== Homo sapiens NACA, Nascent polypeptide-associated complex subunit alpha, muscle-specific form (entries 1 to 247 of 1237) ==

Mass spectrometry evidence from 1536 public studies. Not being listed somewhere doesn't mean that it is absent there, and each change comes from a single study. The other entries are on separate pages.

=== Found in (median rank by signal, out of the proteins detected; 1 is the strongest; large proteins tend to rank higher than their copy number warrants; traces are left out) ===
• MDA-MB-415 cells [no. 36 of 4000 (1 study)]
• HCC1937 cells [no. 41 of 4100 (1 study)]
• colon cancer cells [no. 72 of 6100 (1 study)]
• iPSC-derived cardiomyocyte differentiation culture [no. 68 of 4400 (1 study)]
• OV81.2 cells [no. 90 of 7200 (1 study)]
• MUTZ-3 cells [no. 78 of 4200 (1 study)]
• HEK293 Flp-In cells [no. 110 of 8400 (1 study)]
• SCaBER cells [no. 110 of 5400 (1 study)]
• SW1990 cells [no. 130 of 7000 (1 study)]
• iPSC-derived midbrain progenitor cells [no. 140 of 6700 (1 study)]
• NT2 cells [no. 130 of 6100 (2 studies, 70 to 190)]
• SK-MEL-2 cells [no. 140 of 6600 (1 study)]
• JSQ-3 cells [no. 110 of 3300 (1 study)]
• TIG-3 cells [no. 160 of 6700 (1 study)]
• blastocyst [no. 160 of 5800 (1 study)]
• Flp-In 293 cells [no. 180 of 7700 (1 study)]
• lymphoma cell lines [no. 200 of 9100 (1 study)]
• HCT-15 cells [no. 160 of 5900 (2 studies, 120 to 200)]
• SK-N-BE(2)-C cells [no. 150 of 4700 (1 study)]
• intrahepatic cholangiocarcinoma cell lines [no. 120 of 2700 (1 study)]
• bone marrow reticulocytes [no. 94 of 1700 (1 study)]
• 143B cells [no. 150 of 4500 (1 study)]
• trophectoderm-like cells [no. 210 of 8600 (1 study)]
• Flp-In T-REx 293 cells [no. 210 of 8300 (1 study)]
• A375R cells [no. 170 of 5600 (1 study)]
• T-REx-293 cells [no. 200 of 7100 (2 studies, 160 to 230)]
• OVCAR-8 cells [no. 150 of 4100 (2 studies, 130 to 180)]
• HGEK-16 gingival keratinocytes (Homo sapiens with Aggregatibacter aphrophilus with Aggregatibacter actinomycetemcomitans) [no. 140 of 3300 (1 study)]
• Huh-7 Lunet cells [no. 130 of 2700 (1 study)]
• SK-MEL-147 cells [no. 220 of 8000 (1 study)]
• IMR-32 cells [no. 140 of 3200 (1 study)]
• BLM cells [no. 220 of 7700 (1 study)]
• stratum corneum [no. 150 of 3500 (1 study)]
• BE(2)-C cells [no. 190 of 5400 (2 studies, 76 to 300)]
• LPS141 cells [no. 210 of 6600 (1 study)]
• Huh7 xenograft tumor (Homo sapiens with Mus musculus) [no. 180 of 4400 (1 study)]
• LUHMES cells [no. 180 of 4700 (2 studies, 160 to 200)]
• microglia [no. 220 of 7200 (1 study)]
• PANC-1 and stellate cell co-culture [no. 130 of 2200 (1 study)]
• MDA-MB-436 cells [no. 110 of 1600 (1 study)]
• EA.hy926 cells [no. 240 of 7900 (2 studies, 210 to 270)]
• aortic smooth muscle cells [no. 200 of 5300 (1 study)]
• EGI-1 cells [no. 220 of 5800 (1 study)]
• skin organoid epidermis [no. 240 of 7100 (1 study)]
• stem cell-derived cardiomyocyte aggregates [no. 180 of 4000 (1 study)]
• SK-BR-3 cells [no. 220 of 5600 (3 studies, 140 to 2500)]
• HGEK-16 gingival keratinocytes [no. 160 of 3100 (1 study)]
• HMy2.C1R cells [no. 260 of 7700 (1 study)]
• HGEK-16 gingival keratinocytes (Homo sapiens with Aggregatibacter aphrophilus) [no. 170 of 3300 (1 study)]
• ChiPS4 cells [no. 180 of 3900 (1 study)]
• U251 cells [no. 220 of 5400 (3 studies, 190 to 500)]
• HUVEC-CS cells [no. 240 of 5900 (1 study)]
• OVCAR-3 cells [no. 270 of 7300 (3 studies, 100 to 360)]
• HGEK-16 gingival keratinocytes (Homo sapiens with Aggregatibacter actinomycetemcomitans) [no. 180 of 3300 (1 study)]
• JHOC-5 cells [no. 260 of 6900 (2 studies, 190 to 330)]
• HEK293T cells [no. 220 of 4700 (50 studies, middle half 170 to 520)]
• interventricular septum [no. 230 of 5400 (1 study)]
• DU145 cells [no. 250 of 6200 (2 studies, 230 to 270)]
• SQ20B cells [no. 180 of 3200 (1 study)]
• lymph [no. 51 of 250 (1 study)]
• differentiated neural progenitor cells [no. 250 of 5900 (1 study)]
• HAP1 cells [no. 270 of 7000 (12 studies, middle half 200 to 740)]
• K562 cells [no. 250 of 5900 (23 studies, middle half 210 to 560)]
• frontal lobe [no. 180 of 3000 (1 study)]
• HT-29 cells [no. 280 of 7500 (5 studies, 120 to 510)]
• pancreatic cancer cells [no. 260 of 6300 (3 studies, 83 to 1100)]
• 3D bone model [no. 190 of 3300 (1 study)]
• SK-HEP-1 cells [no. 200 of 3600 (1 study)]
• A1847 cells [no. 220 of 4400 (1 study)]
• cholangiocytes [no. 290 of 7500 (1 study)]
• LS174T cells [no. 230 of 4700 (2 studies, 130 to 330)]
• T47D cells [no. 220 of 4300 (8 studies, middle half 140 to 920)]
• Ewing sarcoma cells [no. 290 of 7300 (1 study)]
• Panc 10.05 cells [no. 250 of 5500 (1 study)]
• HEK293 cells [no. 260 of 5500 (52 studies, middle half 180 to 360)]
• H1299 cells [no. 300 of 7300 (3 studies, 210 to 440)]
• A2780 cells [no. 270 of 6100 (4 studies, 110 to 350)]
• A549 cells (Homo sapiens with Influenza A virus) [no. 300 of 7100 (4 studies, 130 to 500)]
• T24 cells [no. 270 of 5700 (3 studies, 160 to 2400)]
• metastatic pancreatic ductal adenocarcinoma tumor [no. 300 of 7000 (1 study)]
• NCI-H2030 cells [no. 270 of 5600 (2 studies, 190 to 350)]
• HBEC3-KT cells [no. 240 of 4600 (1 study)]
• endothelial colony forming cells [no. 330 of 8300 (1 study)]
• OMM2.5 cells [no. 210 of 3400 (1 study)]
• cultured breast cell line [no. 300 of 6900 (1 study)]
• Ramos cells [no. 240 of 4500 (5 studies, 140 to 990)]
• Jurkat cells [no. 280 of 5900 (18 studies, middle half 190 to 350)]
• 786-O cells [no. 120 of 1100 (2 studies, 34 to 210)]
• glioma stem cells [no. 310 of 7000 (3 studies, 170 to 560)]
• pluripotent stem cells [no. 280 of 5600 (1 study)]
• NCI-H1650 cells [no. 220 of 3300 (1 study)]
• prostate cancer cells [no. 320 of 7100 (3 studies, 39 to 1000)]
• melanoma [no. 330 of 7300 (3 studies, 300 to 1900)]
• A375 cells [no. 280 of 5500 (15 studies, middle half 220 to 350)]
• urothelial cells (Homo sapiens with BK polyomavirus) [no. 330 of 7500 (1 study)]
• LM3 cells [no. 280 of 5300 (1 study)]
• bone marrow mesenchymal progenitor cells [no. 230 of 3500 (1 study)]
• ES-2 cells [no. 270 of 4800 (1 study)]
• SCC61 cells [no. 220 of 3300 (1 study)]
• neuroepithelial stem cells [no. 220 of 3200 (1 study)]
• neural progenitor cells [no. 300 of 5700 (5 studies, 230 to 3900)]
• induced pluripotent stem cells [no. 330 of 7000 (18 studies, middle half 260 to 620)]
• urothelial cells [no. 350 of 7500 (1 study)]
• OPM-2 cells [no. 360 of 8100 (1 study)]
• adipose-derived stem cells [no. 220 of 3100 (1 study)]
• HCC827 cells [no. 280 of 4500 (2 studies, 170 to 380)]
• RCC4 cells [no. 330 of 6300 (1 study)]
• HMC3 cells [no. 380 of 8100 (2 studies, 280 to 480)]
• BT40 cells [no. 290 of 4600 (1 study)]
• NCI-H1975 cells [no. 310 of 5500 (2 studies, 290 to 340)]
• SW620 cells [no. 300 of 5000 (6 studies, 210 to 1200)]
• MV4-11 cells [no. 340 of 6300 (6 studies, 110 to 710)]
• mature monocyte-derived dendritic cells [no. 260 of 3800 (1 study)]
• IGROV1 cells [no. 310 of 5200 (1 study)]
• brain organoids (Homo sapiens with Oropouche virus) [no. 310 of 5200 (1 study)]
• stem cell-derived cerebral organoids [no. 320 of 5600 (1 study)]
• NIH:OVCAR-3 cells [no. 300 of 4900 (1 study)]
• Caki-1 cells [no. 180 of 1700 (2 studies, 140 to 220)]
• H1688 cells [no. 200 of 2200 (1 study)]
• DLD-1 cells [no. 280 of 4200 (8 studies, middle half 240 to 400)]
• mature monocyte-derived dendritic cells (Homo sapiens with human herpesvirus 2) [no. 270 of 3800 (1 study)]
• OV231 cells [no. 370 of 7200 (1 study)]
• gingival fibroblasts (Homo sapiens with Human alphaherpesvirus 1) [no. 310 of 5200 (1 study)]
• KGN cells [no. 280 of 4100 (3 studies, 250 to 670)]
• MEG-01 cells [no. 370 of 7300 (2 studies, 320 to 420)]
• HPAC cells [no. 290 of 4300 (2 studies, 210 to 360)]
• A549 cells (Homo sapiens with Severe acute respiratory syndrome coronavirus 2) [no. 280 of 4100 (4 studies, 170 to 570)]
• monocyte-derived mature dendritic cells [no. 280 of 3900 (1 study)]
• MelJuSo cells [no. 310 of 5000 (2 studies, 280 to 350)]
• WM239A cells [no. 380 of 7200 (1 study)]
• AC16 cells (Homo sapiens with Severe acute respiratory syndrome coronavirus 2) [no. 290 of 4400 (1 study)]
• SK-N-BE(2) cells [no. 360 of 6600 (2 studies, 130 to 590)]
• brain endothelial cells [no. 410 of 8500 (1 study)]
• LP-1 cells [no. 400 of 8100 (1 study)]
• WPMY-1 cells [no. 250 of 3100 (1 study)]
• monocyte-derived mature dendritic cells (Homo sapiens with Human alphaherpesvirus 1) [no. 280 of 3900 (1 study)]
• epidermis of skin equivalent [no. 270 of 3700 (1 study)]
• A431/CCKBR cells [no. 270 of 3500 (1 study)]
• umbilical vein endothelial cells [no. 290 of 4100 (6 studies, 130 to 510)]
• mature monocyte-derived dendritic cells (Homo sapiens with human herpesvirus 1) [no. 280 of 3800 (1 study)]
• KM12C cells [no. 370 of 6800 (1 study)]
• WM989-A6-G3 cells [no. 77 of 280 (1 study)]
• C1R cells [no. 220 of 2200 (1 study)]
• left atrial appendage [no. 210 of 2200 (1 study)]
• HL-60 cells [no. 310 of 4600 (6 studies, 36 to 1100)]
• PANC-1 cells [no. 280 of 3800 (8 studies, middle half 200 to 370)]
• MM.1S cells [no. 350 of 5600 (8 studies, middle half 220 to 840)]
• cardiac endothelial cells [no. 430 of 8400 (1 study)]
• SEM cells [no. 420 of 8100 (1 study)]
• VCaP cells [no. 370 of 6300 (2 studies, 220 to 530)]
• MNT-1 cells [no. 360 of 5800 (2 studies, 310 to 400)]
• HPNE cells [no. 330 of 4900 (1 study)]
• monocyte-derived mature dendritic cells (Homo sapiens with Human alphaherpesvirus 2) [no. 290 of 3900 (1 study)]
• renal proximal tubular epithelial cells [no. 410 of 7500 (1 study)]
• patient-derived tumoroids [no. 380 of 6600 (1 study)]
• HFF-1 cells [no. 320 of 4700 (4 studies, 240 to 420)]
• HEL cells [no. 350 of 5500 (1 study)]
• AC16 cells [no. 380 of 6500 (2 studies, 280 to 480)]
• CD8+ CAR-T cells [no. 380 of 6400 (1 study)]
• HCT116 cells [no. 350 of 5400 (32 studies, middle half 210 to 650)]
• duodenum [no. 180 of 1300 (2 studies, 70 to 280)]
• MIA PaCa-2 cells [no. 340 of 5100 (11 studies, middle half 300 to 540)]
• prostate cancer organoids [no. 410 of 7100 (1 study)]
• SW480 cells [no. 380 of 6100 (8 studies, middle half 330 to 700)]
• cultured cancer cells [no. 450 of 8300 (1 study)]
• renal proximal tubular epithelial cells (Homo sapiens with BK polyomavirus) [no. 430 of 7500 (1 study)]
• kidney organoids [no. 300 of 3800 (2 studies, 200 to 410)]
• hematopoietic stem cells [no. 290 of 3500 (1 study)]
• ERα-CALUX cells [no. 340 of 4700 (1 study)]
• kidney endothelial cells [no. 460 of 8500 (1 study)]
• BJ-5ta cells [no. 400 of 6400 (1 study)]
• tumor pericytes [no. 380 of 5600 (1 study)]
• SK-OV-3 cells [no. 310 of 3900 (5 studies, 180 to 440)]
• U2OS cells [no. 370 of 5400 (17 studies, middle half 240 to 580)]
• head and neck squamous cell carcinoma tumor [no. 490 of 9200 (1 study)]
• DKFZ-BT40 cells [no. 380 of 5600 (1 study)]
• MOLM-13 cells [no. 360 of 4800 (4 studies, 38 to 620)]
• H460 cells [no. 350 of 4800 (2 studies)]
• SH-SY5Y cells [no. 430 of 7100 (14 studies, middle half 240 to 830)]
• colon organoids [no. 300 of 3300 (3 studies, 270 to 520)]
• epithelial cells [no. 280 of 2900 (1 study)]
• SeAx cells [no. 300 of 3500 (1 study)]
• PL45 cells [no. 260 of 2500 (1 study)]
• OCI cells [no. 280 of 2900 (1 study)]
• U-87 MG cells [no. 450 of 7400 (3 studies, 380 to 600)]
• iPSC-derived endothelial cells [no. 430 of 6700 (1 study)]
• synovial fibroblasts [no. 240 of 2200 (3 studies, 170 to 1600)]
• AGS cells [no. 380 of 5300 (3 studies, 380 to 460)]
• cytotrophoblast progenitor cells [no. 280 of 2900 (1 study)]
• chorionic villus [no. 140 of 680 (1 study)]
• lung endothelial cells [no. 480 of 8500 (1 study)]
• H1975 cells [no. 290 of 3000 (1 study)]
• HUVEC [no. 380 of 5200 (6 studies, 170 to 620)]
• MO3.13 cells [no. 220 of 1700 (3 studies, 200 to 310)]
• UM-UC-3 cells [no. 340 of 4100 (2 studies, 240 to 440)]
• WaGa cells (Homo sapiens with Merkel cell polyomavirus) [no. 350 of 4200 (1 study)]
• soleus muscle [no. 370 of 4700 (2 studies, 280 to 460)]
• colon goblet cells [no. 440 of 6800 (1 study)]
• iPSC-derived neurons [no. 440 of 6800 (6 studies, 77 to 760)]
• HK-2 cells (Homo sapiens with Severe acute respiratory syndrome coronavirus 2) [no. 360 of 4300 (1 study)]
• SCC13 cells [no. 360 of 4400 (1 study)]
• liver endothelial cells [no. 500 of 8400 (1 study)]
• PeTa cells [no. 330 of 3700 (1 study)]
• memory T cells [no. 410 of 5500 (1 study)]
• HFE cells [no. 220 of 1700 (1 study)]
• PSN1 cells [no. 520 of 8900 (1 study)]
• HepG2 cells [no. 420 of 5800 (19 studies, middle half 300 to 940)]
• COR-L24 cells [no. 510 of 8500 (1 study)]
• SK-N-SH cells (Homo sapiens with Severe acute respiratory syndrome coronavirus 2) [no. 380 of 4600 (1 study)]
• H441 cells [no. 480 of 7600 (3 studies, 460 to 1400)]
• coronary artery endothelial cells [no. 350 of 3900 (4 studies, 290 to 1100)]
• OSU-CLL cells [no. 160 of 840 (1 study)]
• LN-18 cells [no. 270 of 2300 (1 study)]
• colorectal cancer organoids [no. 380 of 4600 (4 studies, 150 to 1000)]
• T cells [no. 360 of 4000 (7 studies, 120 to 630)]
• A549-ACE2 cells [no. 420 of 5700 (3 studies, 310 to 2700)]
• patient-derived glioblastoma cells [no. 360 of 4100 (1 study)]
• SW1463 cells [no. 520 of 8600 (1 study)]
• HT-1080 cells [no. 400 of 5000 (5 studies, 140 to 1800)]
• 1321N1 cells [no. 590 of 11000 (1 study)]
• heart left ventricle [no. 320 of 3100 (5 studies, 160 to 770)]
• pancreatic cancer cell lines [no. 340 of 3500 (1 study)]
• SKOV3-IP1 cells [no. 460 of 6300 (1 study)]
• trophectoderm stem cells [no. 320 of 3000 (1 study)]
• SK-MEL-239 cells [no. 390 of 4700 (1 study)]
• H1792 cells [no. 310 of 2900 (1 study)]
• reticulocytes [no. 200 of 1200 (1 study)]
• HLE-B3 cells [no. 400 of 4600 (1 study)]
• CaOV3 cells [no. 410 of 5000 (1 study)]
• MCF10A cells [no. 340 of 3400 (11 studies, middle half 270 to 410)]
• KM12SM cells [no. 480 of 6700 (1 study)]
• right atrium [no. 420 of 5200 (2 studies, 100 to 740)]
• N/TERT keratinocytes [no. 400 of 4700 (1 study)]
• VL-17A cells [no. 460 of 6100 (1 study)]
• A549 cells (Homo sapiens with Influenza B virus) [no. 430 of 5300 (1 study)]
• MKL-1 cells (Homo sapiens with Merkel cell polyomavirus) [no. 370 of 3900 (1 study)]
• hESC-derived organoids [no. 500 of 7200 (1 study)]
• olfactory neuroepithelial cells [no. 320 of 2900 (1 study)]
• A549-ACE2 cells (Homo sapiens with Severe acute respiratory syndrome coronavirus 2) [no. 450 of 5700 (3 studies, 330 to 3000)]
• medulloblastoma [no. 510 of 7200 (1 study)]
• lung microvascular endothelial cells [no. 410 of 4600 (1 study)]
• blood outgrowth endothelial cells [no. 550 of 8300 (1 study)]
• OE19 cells [no. 340 of 3200 (1 study)]
• liver metastasis [no. 510 of 7000 (1 study)]
• HPDE cells [no. 300 of 2500 (1 study)]
• C-33 A cells [no. 220 of 1400 (1 study)]
• A549-ACE2 cells (Homo sapiens with Severe acute respiratory syndrome-related coronavirus) [no. 460 of 5700 (1 study)]